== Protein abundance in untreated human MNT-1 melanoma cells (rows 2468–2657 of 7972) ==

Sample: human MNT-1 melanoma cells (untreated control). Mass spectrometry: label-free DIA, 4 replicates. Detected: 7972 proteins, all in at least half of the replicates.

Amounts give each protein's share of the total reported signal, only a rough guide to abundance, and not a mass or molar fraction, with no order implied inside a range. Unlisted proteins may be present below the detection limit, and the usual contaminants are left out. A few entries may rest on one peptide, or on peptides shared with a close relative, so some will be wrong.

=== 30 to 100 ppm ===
gene	accession	description
AAAS	Q9NRG9	Aladin
AAGAB	Q6PD74	Alpha- and gamma-adaptin-binding protein p34
ACAP2	Q15057	Arf-GAP with coiled-coil, ANK repeat and PH domain-containing protein 2
ADD3	Q9UEY8	Gamma-adducin
ADNP	Q9H2P0	Activity-dependent neuroprotector homeobox protein
ADO	Q96SZ5	2-aminoethanethiol dioxygenase
AKT2	P31751	RAC-beta serine/threonine-protein kinase
ALG8	Q9BVK2	Dolichyl pyrophosphate Glc1Man9GlcNAc2 alpha-1,3-glucosyltransferase
ANO10	Q9NW15	Anoctamin-10
ARAF	P10398	Serine/threonine-protein kinase A-Raf
ARIH1	Q9Y4X5	E3 ubiquitin-protein ligase ARIH1
ATP13A1	Q9HD20	Endoplasmic reticulum transmembrane helix translocase
ATP6V0C	P27449	V-type proton ATPase 16 kDa proteolipid subunit c
BCL7B	Q9BQE9	B-cell CLL/lymphoma 7 protein family member B
BMS1	Q14692	Ribosome biogenesis protein BMS1 homolog
BPNT2	Q9NX62	Golgi-resident adenosine 3',5'-bisphosphate 3'-phosphatase
CARNMT1	Q8N4J0	Carnosine N-methyltransferase
CD2BP2	O95400	CD2 antigen cytoplasmic tail-binding protein 2
CDC23	Q9UJX2	Cell division cycle protein 23 homolog
CDC73	Q6P1J9	Parafibromin
CEP170	Q5SW79	Centrosomal protein of 170 kDa
CHERP	Q8IWX8	Calcium homeostasis endoplasmic reticulum protein
CIAO1	O76071	Probable cytosolic iron-sulfur protein assembly protein CIAO1
CIAO2A	Q9H5X1	Cytosolic iron-sulfur assembly component 2A
COA6	Q5JTJ3	Cytochrome c oxidase assembly factor 6 homolog
COG5	Q9UP83	Conserved oligomeric Golgi complex subunit 5
COMMD2	Q86X83	COMM domain-containing protein 2
COPG2	Q9UBF2	Coatomer subunit gamma-2
COPS8	Q99627	COP9 signalosome complex subunit 8
CPVL	Q9H3G5	Probable serine carboxypeptidase CPVL
CREB1	P16220	Cyclic AMP-responsive element-binding protein 1
CREG1	O75629	Protein CREG1
CTR9	Q6PD62	RNA polymerase-associated protein CTR9 homolog
CYP20A1	Q6UW02	Cytochrome P450 20A1
DCAF1	Q9Y4B6	DDB1- and CUL4-associated factor 1
DCAF7	P61962	DDB1- and CUL4-associated factor 7
DCUN1D1	Q96GG9	DCN1-like protein 1
DENND10	Q8TCE6	DENN domain-containing protein 10
DFFA	O00273	DNA fragmentation factor subunit alpha
DMXL2	Q8TDJ6	DmX-like protein 2
DNAJC10	Q8IXB1	DnaJ homolog subfamily C member 10
DNAJC11	Q9NVH1	DnaJ homolog subfamily C member 11
DNAJC13	O75165	DnaJ homolog subfamily C member 13
DUS3L	Q96G46	tRNA-dihydrouridine(47) synthase [NAD(P)(+)]-like
ECD	O95905	Protein ecdysoneless homolog
ELP1	O95163	Elongator complex protein 1
EMC2	Q15006	ER membrane protein complex subunit 2
EMC4	Q5J8M3	ER membrane protein complex subunit 4
EPG5	Q9HCE0	Ectopic P granules protein 5 homolog
ERCC6L	Q2NKX8	DNA excision repair protein ERCC-6-like
ESF1	Q9H501	ESF1 homolog
EXOSC10	Q01780	Exosome complex component 10
FADD	Q13158	FAS-associated death domain protein
FAM91A1	Q658Y4	Protein FAM91A1
FLAD1	Q8NFF5	FAD synthase
FXN	Q16595	Frataxin, mitochondrial
GADD45GIP1	Q8TAE8	Large ribosomal subunit protein mL64
GCAT	O75600	2-amino-3-ketobutyrate coenzyme A ligase, mitochondrial
GCSH	P23434	Glycine cleavage system H protein, mitochondrial
GEMIN4	P57678	Gem-associated protein 4
GINS4	Q9BRT9	DNA replication complex GINS protein SLD5
GLYR1	Q49A26	Cytokine-like nuclear factor N-PAC
GNE	Q9Y223	Bifunctional UDP-N-acetylglucosamine 2-epimerase/N-acetylmannosamine kinase
GPATCH4	Q5T3I0	G patch domain-containing protein 4
GPX8	Q8TED1	Probable glutathione peroxidase 8
GSK3B	P49841	Glycogen synthase kinase-3 beta
GTPBP1	O00178	GTP-binding protein 1
HBS1L	Q9Y450	HBS1-like protein
HDHD5	Q9BXW7	Haloacid dehalogenase-like hydrolase domain-containing 5
HIBADH	P31937	3-hydroxyisobutyrate dehydrogenase, mitochondrial
HMGN1	P05114	Non-histone chromosomal protein HMG-14
HPF1	Q9NWY4	Histone PARylation factor 1
HSP90AA4P	Q58FG1	Putative heat shock protein HSP 90-alpha A4
JAGN1	Q8N5M9	Protein jagunal homolog 1
KIFBP	Q96EK5	KIF-binding protein
KTI12	Q96EK9	Protein KTI12 homolog
LARP4	Q71RC2	La-related protein 4
LAS1L	Q9Y4W2	Ribosomal biogenesis protein LAS1L
LIMS1	P48059	LIM and senescent cell antigen-like-containing domain protein 1
LRWD1	Q9UFC0	Leucine-rich repeat and WD repeat-containing protein 1
LSM14B	Q9BX40	Protein LSM14 homolog B
MAK16	Q9BXY0	Protein MAK16 homolog
MBOAT7	Q96N66	Membrane-bound acylglycerophosphatidylinositol O-acyltransferase MBOAT7
MCRIP1	C9JLW8	Mapk-regulated corepressor-interacting protein 1
MINDY3	Q9H8M7	Ubiquitin carboxyl-terminal hydrolase MINDY-3
MOCS3	O95396	Adenylyltransferase and sulfurtransferase MOCS3
MPC1	Q9Y5U8	Mitochondrial pyruvate carrier 1
MRPS11	P82912	Small ribosomal subunit protein uS11m
MRPS34	P82930	Small ribosomal subunit protein mS34
MRPS35	P82673	Small ribosomal subunit protein mS35
MT-ND2	P03891	NADH-ubiquinone oxidoreductase chain 2
MTREX	P42285	Exosome RNA helicase MTR4
MYCBP	Q99417	c-Myc-binding protein
MYEF2	Q9P2K5	Myelin expression factor 2
NCAPG	Q9BPX3	Condensin complex subunit 3
NELFCD	Q8IXH7	Negative elongation factor C/D
NFS1	Q9Y697	Cysteine desulfurase
NIPSNAP3A	Q9UFN0	Protein NipSnap homolog 3A
NKAP	Q8N5F7	NF-kappa-B-activating protein
NRBP1	Q9UHY1	Nuclear receptor-binding protein
NUP107	P57740	Nuclear pore complex protein Nup107
NUP133	Q8WUM0	Nuclear pore complex protein Nup133
NUP155	O75694	Nuclear pore complex protein Nup155
NUP160	Q12769	Nuclear pore complex protein Nup160
OSBPL2	Q9H1P3	Oxysterol-binding protein-related protein 2
OXSM	Q9NWU1	3-oxoacyl-[acyl-carrier-protein] synthase, mitochondrial
PACS1	Q6VY07	Phosphofurin acidic cluster sorting protein 1
PDE3A	Q14432	cGMP-inhibited 3',5'-cyclic phosphodiesterase 3A
PDIA5	Q14554	Protein disulfide-isomerase A5
PDS5A	Q29RF7	Sister chromatid cohesion protein PDS5 homolog A
PDS5B	Q9NTI5	Sister chromatid cohesion protein PDS5 homolog B
PDXP	Q96GD0	Chronophin
PEX11B	O96011	Peroxisomal membrane protein 11B
PGAM5	Q96HS1	Serine/threonine-protein phosphatase PGAM5, mitochondrial
PHC2	Q8IXK0	Polyhomeotic-like protein 2
PHKG2	P15735	Phosphorylase b kinase gamma catalytic chain, liver/testis isoform
PI4K2A	Q9BTU6	Phosphatidylinositol 4-kinase type 2-alpha
PITRM1	Q5JRX3	Presequence protease, mitochondrial
PLA2G4A	P47712	Cytosolic phospholipase A2
PLRG1	O43660	Pleiotropic regulator 1
POFUT1	Q9H488	GDP-fucose protein O-fucosyltransferase 1
PPP6R1	Q9UPN7	Serine/threonine-protein phosphatase 6 regulatory subunit 1
PRKACA	P17612	cAMP-dependent protein kinase catalytic subunit alpha
PSIP1	O75475	PC4 and SFRS1-interacting protein
PTTG1IP	P53801	Pituitary tumor-transforming gene 1 protein-interacting protein
RALA	P11233	Ras-related protein Ral-A
RANBP9	Q96S59	Ran-binding protein 9
RAVER1	Q8IY67	Ribonucleoprotein PTB-binding 1
RBM10	P98175	RNA-binding protein 10
RBPMS	Q93062	RNA-binding protein with multiple splicing
RENBP	P51606	N-acylglucosamine 2-epimerase
REXO2	Q9Y3B8	Oligoribonuclease, mitochondrial
RHBDD2	Q6NTF9	Rhomboid domain-containing protein 2
RHOT1	Q8IXI2	Mitochondrial Rho GTPase 1
RILPL1	Q5EBL4	RILP-like protein 1
RNF114	Q9Y508	E3 ubiquitin-protein ligase RNF114
RPP25L	Q8N5L8	Ribonuclease P protein subunit p25-like protein
RRM1	P23921	Ribonucleoside-diphosphate reductase large subunit
RRP1	P56182	Ribosomal RNA processing protein 1 homolog A
SAAL1	Q96ER3	Protein SAAL1
SAFB2	Q14151	Scaffold attachment factor B2
SAP30BP	Q9UHR5	SAP30-binding protein
SCAP	Q12770	Sterol regulatory element-binding protein cleavage-activating protein
SCARB2	Q14108	Lysosome membrane protein 2
SCOC	Q9UIL1	Short coiled-coil protein
SCPEP1	Q9HB40	Retinoid-inducible serine carboxypeptidase
SEC24D	O94855	Protein transport protein Sec24D
SEC63	Q9UGP8	Translocation protein SEC63 homolog
SIRPA	P78324	Tyrosine-protein phosphatase non-receptor type substrate 1
SLC33A1	O00400	Acetyl-coenzyme A transporter 1
SLC39A1	Q9NY26	Zinc transporter ZIP1
SLC49A4	Q96SL1	Solute carrier family 49 member 4
SNX17	Q15036	Sorting nexin-17
SORT1	Q99523	Sortilin
SPG21	Q9NZD8	Maspardin
SRP72	O76094	Signal recognition particle subunit SRP72
STX17	P56962	Syntaxin-17
STXBP3	O00186	Syntaxin-binding protein 3
SURF1	Q15526	Surfeit locus protein 1
SV2A	Q7L0J3	Synaptic vesicle glycoprotein 2A
SVIP	Q8NHG7	Small VCP/p97-interacting protein
SYNGR2	O43760	Synaptogyrin-2
TACO1	Q9BSH4	Translational activator of cytochrome c oxidase 1
TBC1D5	Q92609	TBC1 domain family member 5
TBL1XR1	Q9BZK7	F-box-like/WD repeat-containing protein TBL1XR1
TDRD7	Q8NHU6	Tudor domain-containing protein 7
TELO2	Q9Y4R8	Telomere length regulation protein TEL2 homolog
THOC2	Q8NI27	THO complex subunit 2
THUMPD1	Q9NXG2	THUMP domain-containing protein 1
THUMPD3	Q9BV44	tRNA (guanine(6)-N(2))-methyltransferase THUMP3
TIMM17A	Q99595	Mitochondrial import inner membrane translocase subunit Tim17-A
TIMMDC1	Q9NPL8	Complex I assembly factor TIMMDC1, mitochondrial
TNS3	Q68CZ2	Tensin-3
TOMM6	Q96B49	Mitochondrial import receptor subunit TOM6 homolog
TPCN2	Q8NHX9	Two pore channel protein 2
UBE2S	Q16763	Ubiquitin-conjugating enzyme E2 S
USP24	Q9UPU5	Ubiquitin carboxyl-terminal hydrolase 24
USP32	Q8NFA0	Ubiquitin carboxyl-terminal hydrolase 32
USP9X	Q93008	Ubiquitin carboxyl-terminal hydrolase 9X
UTP14A	Q9BVJ6	U3 small nucleolar RNA-associated protein 14 homolog A
VPS51	Q9UID3	Vacuolar protein sorting-associated protein 51 homolog
WASH3P/WASH2P	C4AMC7	Putative WAS protein family homolog 3
WDR18	Q9BV38	WD repeat-containing protein 18
WDR36	Q8NI36	WD repeat-containing protein 36
WDR5	P61964	WD repeat-containing protein 5
WIPF2	Q8TF74	WAS/WASL-interacting protein family member 2
WIPI1	Q5MNZ9	WD repeat domain phosphoinositide-interacting protein 1
WNK1	Q9H4A3	Serine/threonine-protein kinase WNK1
YIF1A	O95070	Protein YIF1A
ZNF638	Q14966	Zinc finger protein 638